# Proteome of long-term estrogen-deprived versus parental MCF7 breast cancer cells (rows 1–464 of 1856)

Long-term estrogen-deprived (LTED) MCF7 cells were derived by culturing this estrogen receptor-positive breast cancer line for a prolonged period without estradiol, which mimics the estrogen depletion caused by aromatase inhibitors and selects for cells that grow without the hormone. LTED and parental cells were both serum-starved for 24 hours and left unstimulated before whole-cell proteomes were compared.

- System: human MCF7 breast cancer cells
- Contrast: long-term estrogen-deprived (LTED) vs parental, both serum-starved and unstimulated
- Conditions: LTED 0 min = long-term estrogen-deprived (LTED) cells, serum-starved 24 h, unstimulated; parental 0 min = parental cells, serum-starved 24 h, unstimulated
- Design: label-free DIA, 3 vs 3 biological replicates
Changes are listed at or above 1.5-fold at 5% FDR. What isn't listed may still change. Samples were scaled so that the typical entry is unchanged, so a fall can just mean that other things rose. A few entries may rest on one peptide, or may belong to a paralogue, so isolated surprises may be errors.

Of 7670 proteins compared, 880 were higher and 976 lower in “LTED 0 min” than in “parental 0 min”.

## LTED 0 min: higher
gene,protein,fold_change
TMOD2,Tropomodulin-2,24x
SPPL2A,Signal peptide peptidase-like 2A,24x
AGR2,Anterior gradient protein 2 homolog,23x
USP8,Ubiquitin carboxyl-terminal hydrolase 8,21x
SH3BGRL2,SH3 domain-binding glutamic acid-rich-like protein 2,18x
BASP1,Brain acid soluble protein 1,18x
LYSMD2,LysM and putative peptidoglycan-binding domain-containing protein 2,17x
TAGLN,Transgelin,14x
ARPP19,cAMP-regulated phosphoprotein 19,12x
MYO5C,Unconventional myosin-Vc,11x
SLC27A2,Long-chain fatty acid transport protein 2,11x
MYO5A,Unconventional myosin-Va,9.2x
FLNA,Filamin-A,9.2x
CLDN4,Claudin-4,9.1x
FUT8,"Alpha-(1,6)-fucosyltransferase",8.8x
GDAP1,Ganglioside-induced differentiation-associated protein 1,7.8x
CDCA7L,Cell division cycle-associated 7-like protein,7.7x
OPHN1,Oligophrenin-1,7.3x
ACSL3,Fatty acid CoA ligase Acsl3,7.1x
TMOD3,Tropomodulin-3,7.1x
DTWD1,tRNA-uridine aminocarboxypropyltransferase 1,7.1x
LMCD1,LIM and cysteine-rich domains protein 1,7x
PABIR2,PABIR family member 2,6.9x
UGDH,UDP-glucose 6-dehydrogenase,6.8x
JPH1,Junctophilin-1,6.6x
NELL2,Protein kinase C-binding protein NELL2,6.5x
FKBP10,Peptidyl-prolyl cis-trans isomerase FKBP10,6.4x
AP4E1,AP-4 complex subunit epsilon-1,6.3x
ARFGEF3,Brefeldin A-inhibited guanine nucleotide-exchange protein 3,6x
RAB27A,Ras-related protein Rab-27A,6x
ZNF275,Zinc finger protein 275,5.9x
FARP1,"FERM, ARHGEF and pleckstrin domain-containing protein 1",5.8x
MCF2L,Guanine nucleotide exchange factor DBS,5.7x
MYO1B,Unconventional myosin-Ib,5.7x
KLHL7,Kelch-like protein 7,5.5x
GLCCI1,Glucocorticoid-induced transcript 1 protein,5.4x
PIGBOS1,Protein PIGBOS1,5.4x
TSC22D3,TSC22 domain family protein 3,5.4x
PLEKHF1,Pleckstrin homology domain-containing family F member 1,5.4x
HMGN5,High mobility group nucleosome-binding domain-containing protein 5,5.3x
CLU,Clusterin,5.3x
ESR1,Estrogen receptor,5.2x
TRPM7,Transient receptor potential cation channel subfamily M member 7,5.2x
HMGCS1,"Hydroxymethylglutaryl-CoA synthase, cytoplasmic",5.1x
CD164,Sialomucin core protein 24,5x
MID1IP1,Mid1-interacting protein 1,5x
EEF1A2,Elongation factor 1-alpha 2,5x
IGFBP2,Insulin-like growth factor-binding protein 2,4.9x
CAB39L,Calcium-binding protein 39-like,4.9x
HEBP1,Heme-binding protein 1,4.9x
MBOAT2,Membrane-bound glycerophospholipid O-acyltransferase 2,4.9x
ICAM1,Intercellular adhesion molecule 1,4.8x
SMIM20,Small integral membrane protein 20,4.8x
LXN,Latexin,4.8x
PAK1,Serine/threonine-protein kinase PAK 1,4.7x
TTC9,Tetratricopeptide repeat protein 9A,4.6x
SCD,Stearoyl-CoA desaturase,4.6x
PREX1,"Phosphatidylinositol 3,4,5-trisphosphate-dependent Rac exchanger 1 protein",4.6x
HMGB3,High mobility group protein B3,4.5x
NDRG2,Protein NDRG2,4.5x
MARCKS,Myristoylated alanine-rich C-kinase substrate,4.5x
OBSL1,Obscurin-like protein 1,4.5x
AP4B1,AP-4 complex subunit beta-1,4.5x
IGSF3,Immunoglobulin superfamily member 3,4.4x
FLOT1,Flotillin-1,4.3x
UTRN,Utrophin,4.3x
DPY19L3,Protein C-mannosyl-transferase DPY19L3,4.3x
NUDT7,Peroxisomal coenzyme A diphosphatase NUDT7,4.2x
BCAM,Basal cell adhesion molecule,4.2x
RAB39B,Ras-related protein Rab-39B,4.2x
PDP1,"[Pyruvate dehydrogenase [acetyl-transferring]]-phosphatase 1, mitochondrial",4.2x
PLEK2,Pleckstrin-2,4.2x
THBS1,Thrombospondin-1,4.2x
TNS3,Tensin-3,4.1x
ENTPD5,Nucleoside diphosphate phosphatase ENTPD5,4.1x
PLEKHA3,Pleckstrin homology domain-containing family A member 3,4.1x
GDI1,Rab GDP dissociation inhibitor alpha,4.1x
ASNS,Asparagine synthetase [glutamine-hydrolyzing],4x
PCDH1,Protocadherin-1,4x
STC2,Stanniocalcin-2,3.9x
SHISA2,Protein shisa-2 homolog,3.9x
EPB41L2,Band 4.1-like protein 2,3.9x
PIK3R3,Phosphatidylinositol 3-kinase regulatory subunit gamma,3.9x
CLMN,Calmin,3.9x
FAM241A,Uncharacterized protein FAM241A,3.8x
S100P,Protein S100-P,3.7x
IDI1,Isopentenyl-diphosphate Delta-isomerase 1,3.7x
FAM221A,Protein FAM221A,3.7x
C11orf52,Uncharacterized protein C11orf52,3.6x
LEO1,RNA polymerase-associated protein LEO1,3.6x
EML2,Echinoderm microtubule-associated protein-like 2,3.6x
NXT2,NTF2-related export protein 2,3.6x
CDKN1A,Cyclin-dependent kinase inhibitor 1,3.5x
FUNDC2,FUN14 domain-containing protein 2,3.5x
COPS9,COP9 signalosome complex subunit 9,3.5x
PHLDA3,Pleckstrin homology-like domain family A member 3,3.5x
TSPO,Translocator protein,3.4x
PLEKHF2,Pleckstrin homology domain-containing family F member 2,3.4x
TMLHE,"Trimethyllysine dioxygenase, mitochondrial",3.4x
ACSF2,"Medium-chain acyl-CoA ligase ACSF2, mitochondrial",3.4x
CENPV,Centromere protein V,3.4x
KIF5C,Kinesin heavy chain isoform 5C,3.4x
LSS,Lanosterol synthase,3.4x
ABCC5,ATP-binding cassette sub-family C member 5,3.4x
CHN1,N-chimaerin,3.4x
ACACA,Acetyl-CoA carboxylase 1,3.3x
H1-2,Histone H1.2,3.3x
SLC25A18,Mitochondrial glutamate carrier 2,3.3x
ACSS2,"Acetyl-coenzyme A synthetase, cytoplasmic",3.3x
TPM1,Tropomyosin alpha-1 chain,3.2x
FRMD6,FERM domain-containing protein 6,3.2x
ZNF3,Zinc finger protein 3,3.2x
PALS2,Protein PALS2,3.1x
MECP2,Methyl-CpG-binding protein 2,3.1x
DPYSL2,Dihydropyrimidinase-related protein 2,3.1x
IRAK1,Interleukin-1 receptor-associated kinase 1,3.1x
PPP3CA,Protein phosphatase 3 catalytic subunit alpha,3.1x
DPYSL5,Dihydropyrimidinase-related protein 5,3.1x
PLGRKT,Plasminogen receptor (KT),3x
RAP2A,Ras-related protein Rap-2a,3x
TUBA4A,Tubulin alpha-4A chain,3x
BCAP31,B-cell receptor-associated protein 31,3x
L1CAM,Neural cell adhesion molecule L1,3x
CCDC126,Coiled-coil domain-containing protein 126,2.9x
NSDHL,"Sterol-4-alpha-carboxylate 3-dehydrogenase, decarboxylating",2.9x
LIMA1,LIM domain and actin-binding protein 1,2.9x
GAB1,GRB2-associated-binding protein 1,2.9x
DHCR24,Delta(24)-sterol reductase,2.9x
TAX1BP1,Tax1-binding protein 1,2.9x
NEDD4,E3 ubiquitin-protein ligase NEDD4,2.9x
BOK,Bcl-2-related ovarian killer protein,2.9x
SYNJ2,Synaptojanin-2,2.9x
ASB9,Ankyrin repeat and SOCS box protein 9,2.9x
AIG1,Androgen-induced gene 1 protein,2.9x
UMAD1,UBAP1-MVB12-associated (UMA)-domain containing protein 1,2.9x
DHCR7,7-dehydrocholesterol reductase,2.9x
NEDD4L,E3 ubiquitin-protein ligase NEDD4-like,2.9x
FAM50A,Protein FAM50A,2.9x
SMIM12,Small integral membrane protein 12,2.9x
ACYP1,Acylphosphatase-1,2.9x
SRGAP3,SLIT-ROBO Rho GTPase-activating protein 3,2.9x
ANKMY2,Ankyrin repeat and MYND domain-containing protein 2,2.8x
POMP,Proteasome maturation protein,2.8x
RGS19,Regulator of G-protein signaling 19,2.8x

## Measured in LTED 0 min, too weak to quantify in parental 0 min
gene,protein,replicates_detected
SNCG,Gamma-synuclein,3/3
ACSL4,Long-chain-fatty-acid--CoA ligase 4,3/3
SEPTIN10,Septin-10,3/3
PLEKHS1,Pleckstrin homology domain-containing family S member 1,3/3
CYP1A1,Cytochrome P450 1A1,3/3
TMEM128,Transmembrane protein 128,3/3
ST3GAL1,"CMP-N-acetylneuraminate-beta-galactosamide-alpha-2,3-sialyltransferase 1",3/3
NAPRT,Nicotinate phosphoribosyltransferase,3/3
MICAL1,[F-actin]-monooxygenase MICAL1,3/3
RAB30,Ras-related protein Rab-30,3/3
BCAS1,Breast carcinoma-amplified sequence 1,3/3
GNB5,Guanine nucleotide-binding protein subunit beta-5,3/3
VAT1L,Synaptic vesicle membrane protein VAT-1 homolog-like,3/3
MICB,MHC class I polypeptide-related sequence B,3/3
CDK6,Cyclin-dependent kinase 6,3/3
GCH1,GTP cyclohydrolase 1,3/3
ATOSA,Atos homolog protein A,3/3
TGFB1I1,Transforming growth factor beta-1-induced transcript 1 protein,3/3
TYMP,Thymidine phosphorylase,3/3
VGF,Neurosecretory protein VGF,3/3
MICA,MHC class I polypeptide-related sequence A,3/3
VDR,Vitamin D3 receptor,3/3
HOXC13,Homeobox protein Hox-C13,3/3
BAMBI,BMP and activin membrane-bound inhibitor homolog,3/3
DNAH1,Dynein axonemal heavy chain 1,3/3
RFTN1,Raftlin,3/3
CNTNAP2,Contactin-associated protein-like 2,3/3
CXCR4,C-X-C chemokine receptor type 4,3/3
CLSTN2,Calsyntenin-2,3/3
MAPK12,Mitogen-activated protein kinase 12,3/3
SLC39A8,Metal cation symporter ZIP8,3/3
HTRA1,Serine protease HTRA1,3/3

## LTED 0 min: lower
gene,name,fold_change
PDZK1,Na(+)/H(+) exchange regulatory cofactor NHE-RF3,180x
CA2,Carbonic anhydrase 2,42x
SLC26A2,Sulfate transporter,32x
GREB1,Protein GREB1,24x
S100A4,Protein S100-A4,23x
PLCD3,"1-phosphatidylinositol 4,5-bisphosphate phosphodiesterase delta-3",22x
C1orf226,Uncharacterized protein C1orf226,20x
HSPB8,Heat shock protein beta-8,17x
CLIC3,Chloride intracellular channel protein 3,16x
GOLM1,Golgi membrane protein 1,15x
ADIRF,Adipogenesis regulatory factor,13x
ISG20,Interferon-stimulated gene 20 kDa protein,13x
CELSR2,Cadherin EGF LAG seven-pass G-type receptor 2,12x
TSPAN4,Tetraspanin-4,11x
QPRT,Nicotinate-nucleotide pyrophosphorylase [carboxylating],10x
FKBP11,Peptidyl-prolyl cis-trans isomerase FKBP11,10x
CD109,CD109 antigen,9.7x
IFITM3,Interferon-induced transmembrane protein 3,9.5x
POF1B,Protein POF1B,9.1x
ITGA2,Integrin alpha-2,8.4x
MOCS2,Molybdopterin synthase catalytic subunit,8.3x
NOS1AP,Carboxyl-terminal PDZ ligand of neuronal nitric oxide synthase protein,7.5x
LGALS3BP,Galectin-3-binding protein,7.3x
S100A14,Protein S100-A14,7.2x
RHBDF2,Inactive rhomboid protein 2,6.9x
ANGEL1,Protein angel homolog 1,6.8x
ARHGEF10L,Rho guanine nucleotide exchange factor 10-like protein,6.4x
SMPDL3B,Acid sphingomyelinase-like phosphodiesterase 3b,6.4x
VAMP2,Vesicle-associated membrane protein 2,6.4x
MUC1,Mucin-1,6.2x
FERMT1,Fermitin family homolog 1,6.1x
TFF1,Trefoil factor 1,5.8x
B4GALT1,"Beta-1,4-galactosyltransferase 1",5.8x
SEC11C,Signal peptidase complex catalytic subunit SEC11C,5.6x
EEIG1,Early estrogen-induced gene 1 protein,5.6x
CYP4F11,Cytochrome P450 4F11,5.5x
JARID2,Protein Jumonji,5.2x
SFXN3,Sideroflexin-3,5.2x
SEMA4C,Semaphorin-4C,5.2x
CA12,Carbonic anhydrase 12,5.2x
KLRG2,Killer cell lectin-like receptor subfamily G member 2,5.1x
SRC,Proto-oncogene tyrosine-protein kinase Src,5x
KLC3,Kinesin light chain 3,4.9x
TTC39A,Tetratricopeptide repeat protein 39A,4.9x
NEIL2,Endonuclease 8-like 2,4.9x
BCL11B,B-cell lymphoma/leukemia 11B,4.8x
MORC4,MORC family CW-type zinc finger protein 4,4.7x
ASS1,Argininosuccinate synthase,4.6x
JMJD1C,Probable JmjC domain-containing histone demethylation protein 2C,4.6x
IRS1,Insulin receptor substrate 1,4.6x
OAS3,2'-5'-oligoadenylate synthase 3,4.6x
ARSB,Arylsulfatase B,4.5x
AURKAIP1,Small ribosomal subunit protein mS38,4.5x
GMIP,GEM-interacting protein,4.5x
SLC19A2,Thiamine transporter 1,4.5x
ACSL1,Long-chain-fatty-acid--CoA ligase 1,4.4x
GPX4,Phospholipid hydroperoxide glutathione peroxidase GPX4,4.4x
RBBP8,DNA endonuclease RBBP8,4.4x
NT5DC3,5'-nucleotidase domain-containing protein 3,4.4x
LTO1,Protein LTO1 homolog,4.3x
CREB3L4,Cyclic AMP-responsive element-binding protein 3-like protein 4,4.3x
ZNF618,Zinc finger protein 618,4.3x
PIEZO1,Piezo-type mechanosensitive ion channel component 1,4.2x
CNNM2,Metal transporter CNNM2,4.2x
IGSF8,Immunoglobulin superfamily member 8,4.2x
RHOD,Rho-related GTP-binding protein RhoD,4.2x
ANXA9,Annexin A9,4.2x
PLOD2,"Procollagen-lysine,2-oxoglutarate 5-dioxygenase 2",4.1x
CAPN2,Calpain-2 catalytic subunit,4.1x
COL18A1,Collagen alpha-1(XVIII) chain,4.1x
UPF3A,Regulator of nonsense transcripts 3A,4.1x
TEAD4,Transcriptional enhancer factor TEF-3,4x
FRG1,Protein FRG1,4x
CTSB,Cathepsin B,4x
APOE,Apolipoprotein E,4x
KLHL36,Kelch-like protein 36,4x
ADAM15,Disintegrin and metalloproteinase domain-containing protein 15,4x
EFHD1,EF-hand domain-containing protein D1,3.9x
PARP14,Protein mono-ADP-ribosyltransferase PARP14,3.9x
STOM,Stomatin,3.9x
DTX3L,E3 ubiquitin-protein ligase DTX3L,3.9x
LIAT1,Protein LIAT1,3.8x
ABLIM1,Actin-binding LIM protein 1,3.8x
SCD5,Stearoyl-CoA desaturase 5,3.8x
SLC16A1,Monocarboxylate transporter 1,3.8x
ATP13A1,Endoplasmic reticulum transmembrane helix translocase,3.8x
PYROXD2,Pyridine nucleotide-disulfide oxidoreductase domain-containing protein 2,3.8x
HLA-C,"HLA class I histocompatibility antigen, C alpha chain",3.8x
CORO1A,Coronin-1A,3.7x
CYB561D2,Transmembrane reductase CYB561D2,3.7x
SPART,Spartin,3.7x
KCTD12,BTB/POZ domain-containing protein KCTD12,3.7x
HSPA12A,Heat shock 70 kDa protein 12A,3.7x
RCN1,Reticulocalbin-1,3.6x
ARHGEF28,Rho guanine nucleotide exchange factor 28,3.6x
CAPG,Macrophage-capping protein,3.6x
RPS6KA3,Ribosomal protein S6 kinase alpha-3,3.6x
ASRGL1,Isoaspartyl peptidase/L-asparaginase,3.5x
UNC13D,Protein unc-13 homolog D,3.5x
ZNF664,Zinc finger protein 664,3.5x
ENTPD2,Ectonucleoside triphosphate diphosphohydrolase 2,3.5x
ABCA2,ATP-binding cassette sub-family A member 2,3.5x
NOM1,Nucleolar MIF4G domain-containing protein 1,3.5x
RIGI,Antiviral innate immune response receptor RIG-I,3.5x
UNC119,Protein unc-119 homolog A,3.5x
ECI2,Enoyl-CoA delta isomerase 2,3.5x
SLC2A1,"Solute carrier family 2, facilitated glucose transporter member 1",3.5x
PSTPIP2,Proline-serine-threonine phosphatase-interacting protein 2,3.5x
NPM3,Nucleoplasmin-3,3.4x
S100A16,Protein S100-A16,3.4x
GPC6,Glypican-6,3.4x
IRF2,Interferon regulatory factor 2,3.4x
ABAT,"4-aminobutyrate aminotransferase, mitochondrial",3.4x
UFSP2,Ufm1-specific protease 2,3.3x
TMEM161A,Transmembrane protein 161A,3.3x
GLB1L2,Beta-galactosidase-1-like protein 2,3.3x
MLKL,Mixed lineage kinase domain-like protein,3.3x
SLC3A2,Amino acid transporter heavy chain SLC3A2,3.3x
TGOLN2,Trans-Golgi network integral membrane protein 2,3.3x
SLC7A5,Large neutral amino acids transporter small subunit 1,3.3x
MAP4K4,Mitogen-activated protein kinase kinase kinase kinase 4,3.3x
TUBB3,Tubulin beta-3 chain,3.2x
UBE2L6,Ubiquitin/ISG15-conjugating enzyme E2 L6,3.2x
N4BP3,NEDD4-binding protein 3,3.2x
PDCD4,Programmed cell death protein 4,3.2x
SNX18,Sorting nexin-18,3.1x
MPDU1,Mannose-P-dolichol utilization defect 1 protein,3.1x
SIAH2,E3 ubiquitin-protein ligase SIAH2,3.1x
PFKFB2,"6-phosphofructo-2-kinase/fructose-2,6-bisphosphatase 2",3.1x
PLCG2,"1-phosphatidylinositol 4,5-bisphosphate phosphodiesterase gamma-2",3.1x
FHL3,Four and a half LIM domains protein 3,3.1x
TGFB3,Transforming growth factor beta-3 proprotein,3.1x
CGREF1,Cell growth regulator with EF hand domain protein 1,3.1x
RASAL2,Ras GTPase-activating protein nGAP,3x
IFI30,Gamma-interferon-inducible lysosomal thiol reductase,3x
ME2,"NAD-dependent malic enzyme, mitochondrial",3x
KIAA1217,Sickle tail protein homolog,3x
HPDL,4-hydroxyphenylpyruvate dioxygenase-like protein,3x
MTBP,Mdm2-binding protein,3x
UQCR11,Cytochrome b-c1 complex subunit 10,3x
SULT1A3/SULT1A4,Sulfotransferase 1A3,3x
NFATC2,"Nuclear factor of activated T-cells, cytoplasmic 2",3x
VASN,Vasorin,2.9x
COX7A2L,"Cytochrome c oxidase subunit 7A2-like, mitochondrial",2.9x

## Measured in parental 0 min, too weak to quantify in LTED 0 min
gene,protein,replicates_detected
S100A8,Protein S100-A8,3/3
HNMT,Histamine N-methyltransferase,3/3
S100A9,Protein S100-A9,3/3
TET2,Methylcytosine dioxygenase TET2,3/3
PRUNE2,Protein prune homolog 2,3/3
SUSD2,Sushi domain-containing protein 2,3/3
CALB2,Calretinin,3/3
TAP1,Antigen peptide transporter 1,3/3
CXXC5,CXXC-type zinc finger protein 5,3/3
DNASE1L2,Deoxyribonuclease-1-like 2,3/3
SPHK1,Sphingosine kinase 1,3/3
MGP,Matrix Gla protein,3/3
CYBA,Cytochrome b-245 light chain,3/3
PDLIM3,PDZ and LIM domain protein 3,3/3
NPY1R,Neuropeptide Y receptor type 1,3/3
ESPN,Espin,3/3
CTH,Cystathionine gamma-lyase,3/3
GNAI1,Guanine nucleotide-binding protein G(i) subunit alpha-1,3/3
IRF9,Interferon regulatory factor 9,3/3
TRIP6,Thyroid receptor-interacting protein 6,3/3
ATP6V0A4,V-type proton ATPase 116 kDa subunit a 4,3/3
CADM1,Cell adhesion molecule 1,3/3
KHDRBS3,"KH domain-containing, RNA-binding, signal transduction-associated protein 3",3/3
TIMP1,Metalloproteinase inhibitor 1,3/3
MAOB,Amine oxidase [flavin-containing] B,3/3
GAL3ST2,Galactose-3-O-sulfotransferase 2,3/3
GNB4,Guanine nucleotide-binding protein subunit beta-4,3/3
FABP3,"Fatty acid-binding protein, heart",3/3
ATP6V1B1,"V-type proton ATPase subunit B, kidney isoform",3/3
RASSF2,Ras association domain-containing protein 2,3/3
SMC1B,Structural maintenance of chromosomes protein 1B,3/3
IGFBP5,Insulin-like growth factor-binding protein 5,3/3
ATOH8,Transcription factor ATOH8,3/3
FHL1,Four and a half LIM domains protein 1,3/3
NMI,N-myc-interactor,3/3
DNALI1,Axonemal dynein light intermediate polypeptide 1,3/3
PROM2,Prominin-2,3/3
SEC14L4,SEC14-like protein 4,3/3
OGDHL,"2-oxoglutarate dehydrogenase-like, mitochondrial",3/3
POLR3G,DNA-directed RNA polymerase III subunit RPC7,3/3
PLBD1,Phospholipase B-like 1,3/3
DOK7,Protein Dok-7,3/3
LMOD1,Leiomodin-1,3/3
ARMCX2,Armadillo repeat-containing X-linked protein 2,3/3
PGR,Progesterone receptor,3/3
IFIH1,Interferon-induced helicase C domain-containing protein 1,3/3
GGT6,Glutathione hydrolase 6,3/3
AREG,Amphiregulin,3/3
BGN,Biglycan,3/3
RAPGEFL1,Rap guanine nucleotide exchange factor-like 1,3/3
CALD1,Caldesmon,3/3
TENM3,Teneurin-3,3/3
SPANXB1/SPANXA1,Sperm protein associated with the nucleus on the X chromosome B1,3/3
P3H3,Prolyl 3-hydroxylase 3,3/3
IFI35,Interferon-induced 35 kDa protein,3/3
TAPBPL,Tapasin-related protein,3/3
ATP7B,Copper-transporting ATPase 2,3/3
ZNF267,Zinc finger protein 267,3/3
ADA,Adenosine deaminase,3/3
ARL5B,ADP-ribosylation factor-like protein 5B,3/3
ENDOV,Endonuclease V,3/3
GPX8,Probable glutathione peroxidase 8,3/3
CD82,CD82 antigen,3/3
IRX2,Iroquois-class homeodomain protein IRX-2,3/3
DOCK1,Dedicator of cytokinesis protein 1,3/3
AMD1,S-adenosylmethionine decarboxylase proenzyme,3/3
ABCA12,Glucosylceramide transporter ABCA12,3/3
PSMB9,Proteasome subunit beta type-9,3/3
OAS1,2'-5'-oligoadenylate synthase 1,3/3
TYRP1,"5,6-dihydroxyindole-2-carboxylic acid oxidase",3/3
RANGRF,Ran guanine nucleotide release factor,3/3
ADGRL2,Adhesion G protein-coupled receptor L2,3/3
C5AR2,C5a anaphylatoxin chemotactic receptor 2,3/3
SATB2,DNA-binding protein SATB2,3/3
SNTB1,Beta-1-syntrophin,3/3
MRC2,C-type mannose receptor 2,3/3
HDAC11,Histone deacetylase 11,3/3
GATA4,Transcription factor GATA-4,3/3
MRM2,"rRNA methyltransferase 2, mitochondrial",3/3
TIFA,TRAF-interacting protein with FHA domain-containing protein A,3/3
PARP9,Protein mono-ADP-ribosyltransferase PARP9,3/3
PPP2R3A,Serine/threonine-protein phosphatase 2A regulatory subunit B'' subunit alpha,3/3
MBOAT1,Membrane-bound glycerophospholipid O-acyltransferase 1,3/3
PRKCQ,Protein kinase C theta type,3/3
ZNF8,Zinc finger protein 8,3/3
PAX1/PAX9,Paired box protein Pax-1,3/3
ROR2,Tyrosine-protein kinase transmembrane receptor ROR2,3/3
NACC2,Nucleus accumbens-associated protein 2,3/3
CRACR2A,EF-hand calcium-binding domain-containing protein 4B,3/3
PLEKHA4,Pleckstrin homology domain-containing family A member 4,3/3
TCEA3,Transcription elongation factor A protein 3,3/3
IGSF9,Protein turtle homolog A,3/3
ZNF385B,Zinc finger protein 385B,3/3
SLC5A8,Sodium-coupled monocarboxylate transporter 1,3/3
AKR1B10,Aldo-keto reductase family 1 member B10,3/3
SYTL5,Synaptotagmin-like protein 5,3/3
KIF12,Kinesin-like protein KIF12,3/3
CYP4F22,Ultra-long-chain fatty acid omega-hydroxylase,3/3
POLK,DNA polymerase kappa,3/3
SDC2,Syndecan-2,3/3
CALHM2,Calcium homeostasis modulator protein 2,3/3
SUV39H1,Histone-lysine N-methyltransferase SUV39H1,3/3
ABHD18,Protein ABHD18,3/3
GABPB2,GA-binding protein subunit beta-2,3/3
NAALADL2,Inactive N-acetylated-alpha-linked acidic dipeptidase-like protein 2,3/3
COQ2,"4-hydroxybenzoate polyprenyltransferase, mitochondrial",3/3
AEBP2,Zinc finger protein AEBP2,3/3
DCBLD2,"Discoidin, CUB and LCCL domain-containing protein 2",3/3
FBXW4,F-box/WD repeat-containing protein 4,3/3
DNMBP,Dynamin-binding protein,3/3
B9D1,B9 domain-containing protein 1,3/3
TRIM13,E3 ubiquitin-protein ligase TRIM13,3/3
MAP6D1,MAP6 domain-containing protein 1,3/3
ZNF608,Zinc finger protein 608,3/3
CFAP97,Cilia- and flagella-associated protein 97,3/3
BIN3,Bridging integrator 3,3/3
ZNF445,Zinc finger protein 445,3/3
ADAMTS15,A disintegrin and metalloproteinase with thrombospondin motifs 15,3/3
SLC27A6,Long-chain fatty acid transport protein 6,3/3
ZNF516,Zinc finger protein 516,3/3
HYCC1,Hyccin,3/3
TNS1,Tensin-1,3/3
IFIT3,Interferon-induced protein with tetratricopeptide repeats 3,3/3
CASP4,Caspase-4,3/3
SPTBN4,"Spectrin beta chain, non-erythrocytic 4",3/3
WASF3,Actin-binding protein WASF3,3/3
PLXNA4,Plexin-A4,3/3
ERN1,Serine/threonine-protein kinase/endoribonuclease IRE1,3/3
SALL2,Sal-like protein 2,3/3
MROH6,Maestro heat-like repeat-containing protein family member 6,3/3
PLXNA2,Plexin-A2,3/3
ZNF331,Zinc finger protein 331,3/3
CRAMP1,Protein cramped-like,3/3
CNNM1,Metal transporter CNNM1,3/3
YY1AP1,YY1-associated protein 1,3/3
TEF,Thyrotroph embryonic factor,3/3
ADGRL1,Adhesion G protein-coupled receptor L1,3/3
ZDHHC24,Probable palmitoyltransferase ZDHHC24,3/3
PGCKA1,PDCD10 and GCKIII kinases-associated protein 1,3/3
TEP1,Telomerase protein component 1,3/3
MAP3K1,Mitogen-activated protein kinase kinase kinase 1,3/3
KNL1,Outer kinetochore KNL1 complex subunit KNL1,3/3
STMN2,Stathmin-2,3/3
TENT4A,Terminal nucleotidyltransferase 4A,3/3

Classic estrogen-responsive proteins such as GREB1 and PDZK1 are much lower in LTED cells, consistent with the loss of estradiol-driven transcription, whereas AGR2, a protein often linked to endocrine resistance, is higher. Because the LTED line arose through long-term selection, part of the difference may reflect drift in culture rather than estrogen deprivation alone.